Nle1 Notchless protein homolog 1 in Rattus norvegicus [F7FIP9]

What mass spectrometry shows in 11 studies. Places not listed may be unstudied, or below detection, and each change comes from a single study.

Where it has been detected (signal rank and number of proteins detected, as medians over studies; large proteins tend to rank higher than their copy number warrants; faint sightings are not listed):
heart primordium | #2100 of 7200 (1 study)
INS-1 cells | #1900 of 5000 (1 study)
PC12 cells | #1700 of 3900 (1 study)
thymus | #1700 of 3800 (1 study)
primitive heart tube | #2400 of 7100 (1 study)
RCS cells | #2200 of 3400 (1 study)
astrocytes | #2400 of 3700 (1 study)
NR8383 cells | #3100 of 6000 (1 study)
INS-1E cells | #4000 of 10000 (1 study)
cultured neuronal cells | #3900 of 6300 (1 study)
bone marrow mesenchymal stromal cells | #4300 of 7300 (1 study)

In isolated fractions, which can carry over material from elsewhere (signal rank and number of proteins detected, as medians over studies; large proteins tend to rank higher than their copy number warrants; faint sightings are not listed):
INS-1E cells, cytoplasm | #1900 of 6800 (1 study)

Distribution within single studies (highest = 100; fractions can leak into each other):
fractions of INS-1E cells: cytoplasm 100, whole 33, nucleus 33, membranes 3

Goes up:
Tbx18 transduction vs GFP transduction [neonatal rat ventricular myocytes in culture]: 1.5x (n=5)

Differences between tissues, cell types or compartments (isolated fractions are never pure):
cytoplasm vs total lysate [Rattus norvegicus INS-1E cells]: 2.2x higher (n=3)
membrane fraction vs total lysate [Rattus norvegicus INS-1E cells]: 12x lower (n=3)